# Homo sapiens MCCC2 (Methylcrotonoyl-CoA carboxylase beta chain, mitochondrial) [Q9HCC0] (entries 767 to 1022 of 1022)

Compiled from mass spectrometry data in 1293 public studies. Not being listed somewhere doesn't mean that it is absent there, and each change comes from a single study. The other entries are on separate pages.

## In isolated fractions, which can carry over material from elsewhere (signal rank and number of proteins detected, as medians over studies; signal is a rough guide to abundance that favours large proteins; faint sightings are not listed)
* U2OS cells, mitochondria; #190 of 2100 (1 study)
* frontal cortex, sarkosyl-insoluble fraction; #200 of 2100 (1 study)
* liver, low-speed pellet; #260 of 3600 (1 study)
* K562 cells, mitochondria soluble fraction; #210 of 2200 (1 study)
* retinal pigment epithelium, mitochondria-enriched fraction; #300 of 4100 (1 study)
* MM.1S cells, cell surface; #260 of 2900 (1 study)
* HepG2 cells, mitochondria; #200 of 1700 (1 study)
* glomerulus, extracellular matrix-enriched fraction; #180 of 1100 (1 study)
* HEK293T cells, mitochondria; #290 of 2800 (3 studies, 200 to 290)
* MCF7 cells, membrane and organelle fraction; #240 of 1800 (1 study)
* brain, sarkosyl-insoluble fraction; #310 of 2500 (1 study)
* angular gyrus, sarkosyl-insoluble fraction; #540 of 7500 (1 study)
* spinal cord, synaptoneurosomes; #530 of 5500 (1 study)
* MCF7 cells, nucleus; #220 of 980 (1 study)
* HEK293 cells, mitochondria; #400 of 2900 (7 studies, 70 to 810)
* MDA-MB-231 cells, membranes; #540 of 4300 (1 study)
* angular gyrus, Sarkosyl-soluble fraction; #540 of 4000 (1 study)
* MCF-7 cells, extracellular vesicles; #390 of 2100 (1 study)
* substantia nigra, synaptosomes; #280 of 1100 (1 study)
* Huh7 cells, cytoplasm; #660 of 5700 (1 study)
* fibroblasts, mitochondria; #420 of 2300 (1 study)
* liver, microsomes; #540 of 3800 (1 study)
* MIA PaCa-2 cells, soluble fraction; #390 of 2000 (1 study)
* MIA PaCa-2 cells, membranes; #440 of 2300 (1 study)
* retina, lysis buffer extract; #640 of 4400 (1 study)
* HEK293 cells, nucleoplasm; #590 of 3700 (2 studies, 570 to 600)
* U2OS cells, mitochondrial membranes; #580 of 3600 (1 study)
* induced pluripotent stem cells, mitochondria-enriched membranes; #560 of 3300 (1 study)
* PC-3 cells, membranes; #680 of 4600 (1 study)
* glioblastoma cells, mitochondria-associated membranes; #880 of 7500 (1 study)
* kidney tubulointerstitium, cellular fraction; #450 of 2000 (1 study)
* glomerulus, cellular fraction; #510 of 2300 (1 study)
* kidney organoids, cellular fraction; #690 of 4100 (1 study)
* LAPC-4 cells, extracellular vesicles; #830 of 5600 (1 study)
* Caco-2 cells, membranes; #570 of 2600 (1 study)
* fibroblasts, mitochondria-enriched membranes; #630 of 3100 (1 study)
* U2OS cells, mitochondria-enriched membranes; #710 of 3900 (1 study)
* stomach, ultrafiltrate below 10 kDa; #470 of 1700 (1 study)
* MOLM-13 cells, mitochondria; #550 of 2100 (1 study)
* SH-SY5Y cells, cell surface; #580 of 2300 (1 study)
* HEK293F cells, microsomes; #740 of 3500 (1 study)
* NCI-H358 tumoroids, extracellular matrix extract; #630 of 2500 (1 study)
* metastatic melanoma tissue, extracellular vesicles; #980 of 6000 (1 study)
* HEK293 cells, soluble fraction; #860 of 4300 (1 study)
* pancreatic cancer cell lines, cell surface; #790 of 3600 (1 study)
* HAP1 cells, mitochondria; #710 of 2700 (1 study)
* MDS-L cells, nucleus; #680 of 2400 (1 study)
* cerebral cortex, synaptoneurosomes; #1000 of 5400 (1 study)
* HCT116 cells, nucleus; #1000 of 4700 (1 study)
* HEK293T cells, REEP5-positive ER membrane vesicles; #950 of 3700 (1 study)
* kidney organoids, extracellular matrix; #1000 of 3500 (1 study)
* fibroblasts, organelles; #1500 of 6700 (1 study)
* K562 cells, NP-40-soluble fraction; #1300 of 5400 (1 study)
* hippocampus, RIPA buffer extract; #1200 of 4200 (1 study)
* fibroblasts, organelles (Homo sapiens with Murine respirovirus); #1600 of 6700 (1 study)
* retina, RIPA buffer extract; #1300 of 4600 (1 study)
* fibroblasts, nucleus; #1800 of 6600 (1 study)
* HEK293T cells, microsomes; #1800 of 6400 (1 study)
* engineered vascular tissue, soluble extract; #2100 of 8100 (1 study)
* fibroblasts, nucleus (Homo sapiens with Murine respirovirus); #2000 of 6600 (1 study)

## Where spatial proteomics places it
* mitochondrion; U2OS cells, NCI-H1975 cells, MRC-5 cells, fibroblasts, HFFF2 cells, liver, HEK293 cells, SGBS adipocytes, THP-1 cells, iPSC-CMs, CFBE41o- cells, A549 cells

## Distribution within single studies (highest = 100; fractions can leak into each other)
* SK-BR-3 cells 100, MCF7 cells 85, LCC2 cells 81, HCC1569 cells 73, down to HCC1954 cells 52
* HCC1419 cells 100, MCF7 cells 90, T47D cells 78, BT-20 cells 61, down to HCC1143 cells 36
* HCC2157 cells 100, SUM185PE cells 90, MDA-MB-453 cells 88, HCC1599 cells 50, down to MDA-MB-468 cells 40
* hepatocytes 100, Kupffer cells 9, hepatic stellate cells 4, liver sinusoidal endothelial cells 1
* TOM-1 cells cell surface 100, SEM cells cell surface 100, EBV B lymphoblastoid cells cell surface 85, BV-173 cells cell surface 68, down to KOPN-8 cells cell surface 24
* ME-1 cells 100, SD-1 cells 70, Kasumi-1 cells 70, THP-1 cells 59, down to U-937 cells 25
* SK-MEL-3 cells 100, SK-MEL-1 cells 93, SH-4 cells 91, A375 cells 74, down to RPMI-7951 cells 43
* Kasumi-10 cells 100, CCRF-SB cells 92, MN-60 cells 86, COG-LL-356h cells 84, down to MOLT-4 cells 17
* SU.86.86 cells 100, TT cells 53, KYSE-270 cells 38, COR-L24 cells 7
* NUGC cells 100, MKN cells 84, HFE cells 19
* HEK293T cells 100, CAL-33 cells 100, SK-N-AS cells 91, Jurkat cells 43
* HEK293T cells 100, U2OS cells 62, RPE1 cells 50, HCT116 cells 49
* HuH-1 cells 100, HepG2 cells 86, Huh7 cells 63, SNU-182 cells 62, down to PH5CH hepatocytes 28
* MIA PaCa-2 cells 100, AsPC-1 cells 92, Panc 10.05 cells 78, PANC-1 cells 58, down to SW1990 cells 42
* HepG2 cells 100, K562 cells 79, MCF7 cells 74, A549 cells 66, down to LNCaP cells 3
* HuH-1 cells 100, HepG2 cells 85, Huh7 cells 63, SNU-182 cells 61, down to PH5CH cells 28
* NCI-H1975 cells culture medium 100, NCI-H1437 cells culture medium 82, NCI-H23 cells culture medium 43
* GIN8 cells 100, astrocytes 100, GIN28 cells 92, GIN31 cells 32
* astrocytes membranes 100, GIN8 cells membranes 81, GIN28 cells membranes 67, GIN31 cells membranes 26
* OVSAHO cells 100, KURAMOCHI cells 98, IGROV1 cells 89, NIH:OVCAR-3 cells 84, down to ES-2 cells 41
* fractions of neural stem cells: cytosol 100, whole 86, nucleus 27
* MCF10A cells 100, BT-549 cells 55, MDA-MB-231 cells 37
* fractions of HEK293T cells: whole 100, REEP5-positive ER membrane vesicles 78, microsomes 51
* fractions of HEK293T cells: whole 100, SEC61b-positive ER membrane vesicles 37, microsomes 28
* fractions of MDA-MB-231 cells: motile vesicles 100, blebbisomes 53, large extracellular vesicles 24, small extracellular vesicles 2

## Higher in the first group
* 6 Gy irradiation (48 h) vs untreated, in PBRM1 knockout cells — human 1BR3-hTERT immortalized fibroblasts — 1.6x (n=2)
* 22Rv1 prostate cancer cells vs benign RWPE-1 cells, both in MEM — human 22Rv1 prostate cancer cells vs human RWPE-1 benign prostate epithelial cells — 1.9x (n=3)
* adipogenic differentiation (14 days) vs undifferentiated — human bone marrow-derived mesenchymal stromal cells expanded in culture — 2.8x (n=5)
* triple-negative breast tumor vs matched adjacent non-tumor tissue — surgically resected breast tissue from patients with triple-negative breast cancer — 2.1x (n=9)
* TWS119 (7 µmol/L) vs DMSO — chronically stimulated human primary CD8+ T cells expanded in culture — 1.5x (n=3)
* doxycycline-induced anti-PRSS35 shRNA vs anti-PRSS35 shRNA without doxycycline (DMSO) — extracellular matrix purified from cultured human dermal fibroblasts with inducible shRNA, treated with sorbitol — 2.3x (n=3)
* conversion into adipocyte-like cells vs non-converted fibroblasts — normal human dermal fibroblasts cultured in vitro — 2x (n=6)
* 30 days of differentiation vs undifferentiated stem cells — human neocortex-derived neuroepithelial stem cell cultures — 2.8x (n=3)
* 60 days of differentiation vs undifferentiated stem cells — human neocortex-derived neuroepithelial stem cell cultures — 2.4x (n=3)
* 90 days of differentiation vs undifferentiated stem cells — human neocortex-derived neuroepithelial stem cell cultures — 2.8x (n=3)
* 120 days of differentiation vs undifferentiated stem cells — human neocortex-derived neuroepithelial stem cell cultures — 3.9x (n=2)
* rosiglitazone vs solvent control — adipocytes differentiated in culture from stromal vascular fraction cells of human subcutaneous adipose tissue — 7.4x (n=7)
* Barrett's esophagus vs normal esophagus — esophageal biopsies from humans — 1.9x (n=5)
* doxycycline-induced EWSR1-FLI1 knockdown vs untreated — human EW-1 Ewing sarcoma cells with doxycycline-inducible EWSR1-FLI1 shRNA — 1.7x (n=3)
* doxycycline-induced EWSR1-FLI1 knockdown vs untreated — human EW-7 Ewing sarcoma cells with doxycycline-inducible EWSR1-FLI1 shRNA — 1.5x (n=3)
* IFNα2a vs untreated, in USP18 knockout — human HAP1 cells — 1.9x (n=3)
* day 12 of HC3X differentiation vs day 0 undifferentiated — human induced pluripotent stem cells undergoing hepatogenic differentiation — 1.8x (n=4)
* day 20 of HC3X differentiation vs day 0 undifferentiated — human induced pluripotent stem cells undergoing hepatogenic differentiation — 2.3x (n=4)
* venetoclax-azacitidine resistant subline vs parental — human HL-60 acute myeloid leukemia cells — 4.3x (n=4)
* PSTK knockout vs wild type — human HT-1080 cells — 1.5x (n=5)
* PSTK knockout vs wild type, both treated with BSO — human HT-1080 cells — 1.7x (n=5)
* day 60 vs day 5 of maturation, wild type — human iPSC-derived cardiomyocytes — 9.1x (n=3)
* day 60 vs day 5 of maturation, cTnC D65A mutant — human iPSC-derived cardiomyocytes — 3.6x (n=3)
* day 17 of differentiation vs day 0 iPSCs — human Ff-I01 iPSCs differentiated into hepatocyte-like cells in 2D culture — 2.6x (n=2)
* day 21 of differentiation vs day 0 iPSCs — human Ff-I01 iPSCs differentiated into hepatocyte-like cells in 2D culture — 1.9x (n=3)
* imatinib-resistant ImR vs parental K562, both drug-free — human K562 chronic myeloid leukemia cells and their imatinib-resistant derivative ImR — 1.4x (n=4)
* differentiation day 2 (48 h) vs proliferating myoblasts (day -1) — immortalized human KM155C25 skeletal muscle satellite cells — 1.3x (n=3)
* differentiation day 3 (72 h) vs proliferating myoblasts (day -1) — immortalized human KM155C25 skeletal muscle satellite cells — 1.4x (n=3)
* differentiation day 4 (96 h) vs proliferating myoblasts (day -1) — immortalized human KM155C25 skeletal muscle satellite cells — 1.4x (n=3)
* hepatocellular carcinoma vs intrahepatic cholangiocarcinoma on normal liver — fresh-frozen tumour tissue from patients with liver or bile duct cancers — 2.2x (n=6)
* co-culture with neural progenitor cells vs spheroids alone — human MCF-7 breast cancer cells FACS-sorted from 3D spheroids — 2.2x (n=4)
* cisplatin-resistant vs cisplatin-sensitive — human MDA-MB-231 triple-negative breast cancer cells — 1.5x (n=3)
* palbociclib (7 days) vs DMSO, in serum-containing medium — human MDA-MB-231 breast cancer cells — 1.6x (n=2)
* palbociclib (7 days) vs DMSO, serum-free medium for the last 24 h — human MDA-MB-231 breast cancer cells — 1.6x (n=3)
* palbociclib (7 days) vs DMSO — serum-free culture medium of human MDA-MB-231 breast cancer cells — 1.4x (n=3)
* E14 (1 µM, 18 h) vs DMSO — human MM.1S multiple myeloma cells — 2.1x (n=4)
* ALKAL2 with lorlatinib vs ALKAL2 alone, 24 h — human NB1 neuroblastoma cells — 1.3x (n=2)
* doxycycline-induced CDS2 knockout vs DMSO vehicle — human OMM2.5 uveal melanoma cells expressing Cas9 with a doxycycline-inducible CDS2 sgRNA — 1.5x (n=3)
* RMC-7977 (168 h) vs DMSO — human PANC-1 pancreatic cancer cells — 1.9x (n=3)
* day 59 duct-like organoids vs day 13 pancreatic progenitors — pancreatic cells differentiated in vitro from human embryonic stem cell line HUES8 — 2.1x (n=3)
* 500 nM brequinar (7 days) vs DMSO — human PaTu-8902 pancreatic cancer cells — 1.3x (n=3)
* 5 uM brequinar (24 h) vs DMSO — human PaTu-8988T pancreatic cancer cells — 1.5x (n=3)
* day 8 vs day 0 of neuronal induction, 2D culture — human ReNcell neural stem cells differentiated into neurons — 1.6x (n=2)
* day 18 vs day 0 of neuronal induction, 2D culture — human ReNcell neural stem cells differentiated into neurons — 2.1x (n=2)
* day 8 vs day 0 of neuronal induction, 3D culture — human ReNcell neural stem cells differentiated into neurons — 1.5x (n=2)
* day 18 vs day 0 of neuronal induction, 3D culture — human ReNcell neural stem cells differentiated into neurons — 1.7x (n=2)
* enlarged cells vs contact-inhibited cells, both in palbociclib for 6 days — human RPE1 cells arrested in G1 with palbociclib — 1.4x (n=3)
* differentiation for 10 days vs undifferentiated, wild type — human SH-SY5Y neuroblastoma cells — 1.8x (n=3)
* long-term endurance training vs untrained, in men — vastus lateralis skeletal muscle of adult men — 1.4x (n=9)
* abrocitinib 4 weeks vs before treatment, lesional skin — skin tape strips from adults with moderate-to-severe atopic dermatitis, abrocitinib arm — 1.9x (n=11)
* FB23-2 (8 µM, 24 h) vs DMSO — patient-derived SU-DIPGXIII diffuse midline glioma cells — 1.6x (n=3)
* SW620 vs SW480 cells — human SW620 colorectal adenocarcinoma cells vs human SW480 colorectal adenocarcinoma cells — 1.7x (n=3)
* MVA infection (12 h) vs mock-infected (12 h) — PMA-differentiated human THP-1 macrophages — 1.3x (n=2)
* MVA infection with cytosine arabinoside (12 h) vs mock-infected (12 h) — PMA-differentiated human THP-1 macrophages — 1.3x (n=2)
* H2O2 (20 min) vs untreated — chromatin fraction of human U2OS cells — 1.9x (n=4)
* H2O2 (60 min) vs untreated — chromatin fraction of human U2OS cells — 1.6x (n=4)

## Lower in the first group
* BT-549 triple-negative breast cancer cells vs non-tumorigenic MCF-10A cells — human BT-549 breast cancer cells vs human MCF-10A breast epithelial cells — 1.7x (n=9)
* RS-35d (20 µM, 24 h) vs DMSO vehicle — human BxPC-3 pancreatic ductal adenocarcinoma cells — 2.3x (n=3)
* day 25 vs day 0 of differentiation — human cerebral organoids derived from stem cells — 1.4x (n=4)
* day 43 vs day 0 of differentiation — human cerebral organoids derived from stem cells — 1.7x (n=4)
* day 70 vs day 0 of differentiation — human cerebral organoids derived from stem cells — 2.1x (n=4)
* day 120 vs day 0 of differentiation — human cerebral organoids derived from stem cells — 2x (n=4)
* colorectal cancer vs adenoma — colorectal carcinoma tissue vs colorectal adenoma tissue — 1.5x (n=30)
* covalent PIN1 inhibitor CL41 vs DMSO — cultured human cells — 1.4x (n=2)
* covalent PIN1 inhibitor CL71 vs DMSO — cultured human cells — 1.3x (n=2)
* GC7 vs untreated — human DU145 prostate cancer cells — 1.7x (n=3)
* BRG1 knockout after 8 months vs early time point — human HCT116 colorectal cancer cells — 2.1x (n=2)
* CSC-enriched spheroids in serum-free 3D culture vs adherent parental cells in serum-containing medium — human HCT116 colorectal cancer cells — 2.8x (n=3)
* MRPS27 knockout vs wild type — human HEK293 cells — 41x (n=4)
* MRPS31 knockout vs wild type — human HEK293 cells — 38x (n=4)
* GTPBP8 knockout vs wild type — mitochondria isolated from human HEK293 cells — 2.1x (n=3)
* MFN2 knockout vs wild type — human HEK293 cells — 1.6x (n=5)
* COX6B1 knockout vs wild type — human HEK293 cells — 1.7x (n=3)
* chronic heat stress 39 °C for 4 days vs 37 °C, Hsp90α knockout — human HEK293T cells — 1.7x (n=3)
* NDUFB10 knockout vs wild type — human HEK293T cells — 1.6x (n=3)
* 14 days on 2D polystyrene vs day 0 — CD34-positive hematopoietic stem cells from mobilized peripheral blood of healthy donors, expanded in vitro — 1.8x (n=4)
* 14 days on 3D PDMS scaffolds vs day 0 — CD34-positive hematopoietic stem cells from mobilized peripheral blood of healthy donors, expanded in vitro — 1.7x (n=4)
* HNF4A DNA-binding domain deletion vs wild type, at day 9 — hepatic progenitor cells (day 9 of differentiation) derived from human embryonic stem cells — 2.9x (n=4)
* HNF4A DNA-binding domain deletion vs wild type, at day 16 — immature hepatocytes (day 16 of differentiation) derived from human embryonic stem cells — 2.8x (n=4)
* elesclomol with CuCl2 vs vehicle (DMSO) — human HT-1080 fibrosarcoma cells — 1.4x (n=3)
* 25 µM mitragynine (24 h) vs DMSO vehicle — human HT-29 colorectal adenocarcinoma cells — 2.1x (n=5)
* 50 µM mitragynine (24 h) vs DMSO vehicle — human HT-29 colorectal adenocarcinoma cells — 2.2x (n=5)
* day 7 vs day 0 of differentiation — human imBMEP-A immortalized bone marrow erythroid progenitor cells — 1.8x (n=8)
* day 40 neurons vs undifferentiated iPSCs — human iPSC-derived NGN2-induced glial-free excitatory neurons (igNeurons) differentiated from iPSCs — 1.7x (n=3)
* day 4 of differentiation vs day 0 iPSCs — human Ff-I01 iPSCs differentiated into hepatocyte-like cells in 2D culture — 2.8x (n=2)
* day 7 of differentiation vs day 0 iPSCs — human Ff-I01 iPSCs differentiated into hepatocyte-like cells in 2D culture — 2x (n=3)
* day 9 of differentiation vs day 0 iPSCs — human Ff-I01 iPSCs differentiated into hepatocyte-like cells in 2D culture — 1.7x (n=3)
* ATP6V1E1 knockdown vs non-targeting control — lysosomes isolated by Lyso-IP from human K562 CRISPRi cells (total lysosomal extract) — 1.3x (n=3)
* chromophobe renal cell carcinoma tumour vs adjacent healthy kidney tissue — adjacent non-tumour kidney tissue from patients with chromophobe renal cell carcinoma — 2.6x (n=10)
* day 34 vs day 22 of differentiation — kidney organoids differentiated from human induced pluripotent stem cells — 1.8x (n=3)
* hepatocellular carcinoma tumor vs adjacent non-tumor tissue — liver tissue from patients with hepatocellular carcinoma — 1.9x (n=124)
* lymphocyte-rich hepatocellular carcinoma vs adjacent normal tissue — formalin-fixed paraffin-embedded liver tissue from patients with hepatocellular carcinoma — 1.9x (n=13)
* severe alcohol-related hepatitis vs healthy liver — RIPA-soluble protein fraction of human liver tissue — 1.7x (n=11)
* severe alcohol-related hepatitis vs healthy liver — RIPA-insoluble protein fraction of human liver tissue — 3x (n=11)
* day 15 of differentiation vs day 0, wild type — human LUHMES cells differentiated towards neurons in culture — 2x (n=3)
* TGF-β1 (10 days) vs untreated — human MCF10A cells — 1.4x (n=2)
* TR-57 (150 nM, 48 h) vs DMSO vehicle — human MDA-MB-231 triple-negative breast cancer cells — 3.7x (n=11)
* MDA-MB-231 triple-negative breast cancer cells vs non-tumorigenic MCF-10A cells — human MDA-MB-231 breast cancer cells vs human MCF-10A breast epithelial cells — 2.7x (n=9)
* PMA (96 h) vs untreated — human MO3.13 oligodendroglial cell line — 1.6x (n=3)
* LPS (100 ng/ml, 4 h) vs unstimulated — CD14+ monocytes purified from human peripheral blood and cultured 4 h in RPMI with 5% FCS — 3x (n=5)
* pancreatoblastoma vs normal — formalin-fixed paraffin-embedded pancreas tissue from people — 2x (n=9)
* pancreatic ductal adenocarcinoma vs normal — formalin-fixed paraffin-embedded pancreas tissue from people — 5.9x (n=9)
* sotorasib plus JWJ-01-306 vs sotorasib alone (5 days) — human pancreatic ductal adenocarcinoma cells — 1.6x (n=3)
* PC3 prostate cancer cells vs benign RWPE-1 cells, both in MEM — human PC3 prostate cancer cells vs human RWPE-1 benign prostate epithelial cells — 3.9x (n=3)
* STAU1 knockdown vs control — human RD embryonal rhabdomyosarcoma cells — 1.8x (n=3)
* periprosthetic joint infection vs non-infectious arthroplasty failure — sonicate fluid from arthroplasty components removed at revision surgery from people — 1.9x (n=24)

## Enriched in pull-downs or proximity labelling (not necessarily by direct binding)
* CD9-TurboID vs cytosolic TurboID, 30 min biotin — streptavidin pull-downs of biotinylated proteins from CD9-knockout human A549 lung epithelial cells — quantified only in CD9 uninfected 30 min (n=3)
* BirA*-TLK2 pull-down vs BirA* alone — streptavidin pull-downs of biotinylated proteins from human AD-293 cells transiently expressing BirA* fusions, grown with biotin — 6.5x (n=9)
* 3xFLAG-AMBRA1 pull-down vs 3xFLAG alone — anti-FLAG pull-downs from human BT-12 atypical teratoid rhabdoid tumor cells — 2.1x (n=5)
* 3xFLAG-AMBRA1 pull-down vs 3xFLAG alone, both with pevonedistat — anti-FLAG pull-downs from human BT-16 atypical teratoid rhabdoid tumor cells — 2.1x (n=5)
* 3xFLAG-AMBRA1 pull-down vs 3xFLAG alone — anti-FLAG pull-downs from human CHLA-06 atypical teratoid rhabdoid tumor cells — 2.5x (n=5)
* 3xFLAG-AMBRA1 pull-down vs 3xFLAG alone — anti-FLAG pull-downs from human CHLA-266 atypical teratoid rhabdoid tumor cells — 2.3x (n=5)
* modified AMANZI A RNA pull-down vs sense control RNA pull-down — RNA pull-downs from nuclear extract of human cultured cells — 2.4x (n=3)
* unmodified AMANZI A RNA pull-down vs sense control RNA pull-down — RNA pull-downs from nuclear extract of human cultured cells — 2.3x (n=3)
* AMANZI G RNA pull-down vs sense control RNA pull-down — RNA pull-downs from nuclear extract of human cultured cells — 3.1x (n=3)
* PHB2-BirA*-Flag pull-down vs BirA*-Flag alone — streptavidin pull-downs from human cultured cells expressing BirA*-Flag fusions — 8.9x (n=3)
* PIH1D1 BioID vs EGFP BioID, with FBS — streptavidin pull-downs of BioID-labelled proteins from human Flp-In T-REx 293 cells — 2.1x (n=3)
* PIH1D1 BioID vs EGFP BioID, starvation — streptavidin pull-downs of BioID-labelled proteins from human Flp-In T-REx 293 cells — 2.4x (n=3)
* HA lysosome IP vs FLAG control IP, both DMSO-treated — lysosome immunoprecipitates (LysoIP, HA-tagged) from patient-derived glioblastoma stem-like cells vs FLAG-tag control immunoprecipitates from patient-derived glioblastoma stem-like cells — 2.3x (n=4)
* IQGAP3 promoter region 1 DNA pull-down vs control pull-down — biotinylated DNA pull-downs from nuclear extracts of human glioblastoma stem cells — 5.3x (n=2)
* CSA-mClover pull-down vs untagged parental cell pull-down — GFP-Trap pull-downs from chromatin-enriched extracts of human HCT116 cells — 2.2x (n=6)
* Kir2.1 wild-type BioID vs transmembrane control BioID — BirA*-FLAG bait BioID streptavidin pull-downs from human Flp-In T-REx 293 cells — 3.6x (n=3)
* EHMT2-BirA*Flag pull-down vs BirA*Flag alone — streptavidin pull-downs from human HEK293 cells — 5.5x (n=3)
* APEX2-ULK1 vs APEX2 alone, both with FIP200 siRNA — APEX2 proximity-labelling streptavidin pull-downs from human HEK293 Flp-In T-REx cells — 3.7x (n=3)
* GFP-NRBP1 pull-down vs wild-type cells (no GFP), untreated — anti-GFP pull-downs from human HEK293 cells — 2.3x (n=5, technical repeats)
* GFP-NRBP1 pull-down vs wild-type cells (no GFP), both treated with 0.5 M sorbitol for 30 min — anti-GFP pull-downs from human HEK293 cells — 2x (n=5, technical repeats)
* BirA*-LSD1 pull-down vs BirA*-NLS — streptavidin pull-downs from human HEK293T cells transiently expressing BirA* fusion proteins — 5.2x (n=3)
* BirA*-CoREST1 pull-down vs BirA*-NLS — streptavidin pull-downs from human HEK293T cells transiently expressing BirA* fusion proteins — 7.6x (n=3)
* BirA*-PHF21A pull-down vs BirA*-NLS — streptavidin pull-downs from human HEK293T cells transiently expressing BirA* fusion proteins — 11x (n=3)
* N-terminal BirA-PAX3-FOXO1 proximity labelling vs BirA alone — streptavidin pull-downs of biotinylated proteins from human HEK293T cells — 4.3x (n=4)
* C-terminal BirA-PAX3-FOXO1 proximity labelling vs BirA alone — streptavidin pull-downs of biotinylated proteins from human HEK293T cells — 12x (n=4)
* HA-NS1 (F103/M106, G184) pull-down vs untransfected control — anti-HA pull-downs from human HEK293T cells — 5x (n=4)
* lysosomal APEX2 (LAMP1) vs cytosolic APEX2 (NES) — streptavidin pull-downs of APEX2-biotinylated proteins from human HEK293T cells — 4.2x (n=3)
* FLAG-USP19 pull-down vs FLAG-MXRA8 pull-down — anti-FLAG pull-downs from human HEK293T cells — 2.7x (n=4)
* HA-FBXO31(ΔF-box, D334N) pull-down vs no-bait control, untreated cells — anti-HA pull-downs from FBXO31-knockout human HEK293T cells expressing HA-FBXO31(ΔF-box, D334N) vs FBXO31-knockout human HEK293T cells without HA-tagged bait, anti-HA pull-downs — quantified only in D334N IP (n=3)
* PRICKLE2 miniTurboID vs miniTurboID alone — streptavidin pull-downs of biotinylated proteins from human HEK293 T-REx cells expressing miniTurboID-V5 — 5.4x (n=5)
* probe XO44 (2 µM, 1 h) vs DMSO — probe-labelled proteins enriched by NeutrAvidin pull-down from human Jurkat cells — 2.5x (n=3)
* IFNAR2-TurboID vs Lyn11-GFP-TurboID, both with IFN-α2 for 60 min — streptavidin pull-downs of biotinylated proteins from human MRC-5/hTERT lung fibroblasts expressing TurboID fusions — 4.6x (n=3)
* TYK2-TurboID vs TurboID-GFP-NES, no IFN-α2 — streptavidin pull-downs of biotinylated proteins from human MRC-5/hTERT lung fibroblasts expressing TurboID fusions — quantified only in TYK2 0 min (n=3)
* TYK2-TurboID vs TurboID-GFP-NES, both with IFN-α2 for 20 min — streptavidin pull-downs of biotinylated proteins from human MRC-5/hTERT lung fibroblasts expressing TurboID fusions — quantified only in TYK2 20 min (n=3)
* TYK2-TurboID vs TurboID-GFP-NES, both with IFN-α2 for 120 min — streptavidin pull-downs of biotinylated proteins from human MRC-5/hTERT lung fibroblasts expressing TurboID fusions — quantified only in TYK2 120 min (n=3)
* endocytosed biotinylated capture vs control capture, hypoxia — streptavidin pull-downs from patient-derived glioblastoma culture U3047MG — 6.7x (n=3)
* HSP27 immunoprecipitation vs beads-only control — anti-HSP27 immunoprecipitations from human PC-3 prostate cancer cells — 5.3x (n=3)
* Env BioID vs negative control — BioID proximity-labelled proteins from human T-REx HEK293 cells — 9.1x (n=4)
* NS4B BioID vs negative control — BioID proximity-labelled proteins from human T-REx HEK293 cells — 8.8x (n=4)

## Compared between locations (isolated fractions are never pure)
* immune-enriched vs tumor-enriched cellular neighborhood — archival FFPE triple-negative breast cancer tissue, laser-microdissected cellular neighborhoods — 2.6x lower (n=4)
* membrane/organelle fraction vs cytosol, resting cells — Homo sapiens CD4+ T cells — 5.9x higher (n=3)
* nucleus vs cytoplasm in mock-infected cells — Homo sapiens cultured cells — 10x lower (n=4)
* foreskin fibroblasts vs H9 embryonic stem cells — Homo sapiens — 1.4x lower (n=3)
* HCT116 vs HCT15 cells, both with BSA vehicle — Homo sapiens — 2.9x lower (n=6)
* nuclear fraction vs cytoplasmic fraction — Homo sapiens HEK293F cells — 3.8x lower (n=4)
* microsomes vs cell lysate — human HEK293T cells expressing cleavable epitope-tagged REEP5 — 2x lower (n=3)
* microsomes vs cell lysate — human HEK293T cells expressing cleavable epitope-tagged SEC61b — 3.5x lower (n=3)
* hepatic stellate cells vs hepatocytes — Homo sapiens — 24x lower (n=3)
* HepG2 cells vs PH5CH hepatocytes — Homo sapiens — 3x higher (n=3)
* KURAMOCHI vs CAOV3 cells — Homo sapiens — 1.8x higher (n=6)
* left atrium vs left ventricle — human heart tissue biopsies from patients undergoing mitral valve surgery — 2.7x lower (n=3)
* liver sinusoidal endothelial cells vs hepatocytes — Homo sapiens — 74x lower (n=3)
* MCF-7 vs HEK293 cells — Homo sapiens — 3.2x higher (n=3)
* MoVes vs small EVs — extracellular vesicles from human MDA-MB-231 breast cancer cells — 54x higher (n=3)
* nucleus vs whole cell input — human neural stem cells — 3.1x lower (n=4)
* nucleus vs cytosol — human neural stem cells — 3.3x lower (n=4)
* stroma vs tumor epithelium — Homo sapiens — 5.1x lower (n=15)
* PC3 vs 22RV1 cells, both vehicle controls in full medium — Homo sapiens — 2.5x lower (n=2)
* RKO cells vs iPSCs — Homo sapiens — 1.6x higher (n=3)
* type II vs type I fibers, before training — Homo sapiens skeletal muscle — 1.6x lower (n=12)
* small extracellular vesicles vs cell lysate — human SW480 colorectal cancer cells — quantified only in SW480 lysate (n=3)
* small membrane-bound remnants vs cell lysate — human SW480 colorectal cancer cells — quantified only in SW480 lysate (n=3)
* small membrane-bound remnants vs cell lysate — human SW620 colorectal cancer cells — quantified only in SW620 lysate (n=3)

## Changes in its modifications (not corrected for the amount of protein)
* K64 acetylation (Q9HCC0): HDAC3 knockout with catalytically inactive HDAC3 vs wild type — human HAP1 cells — 1.4x lower (n=3)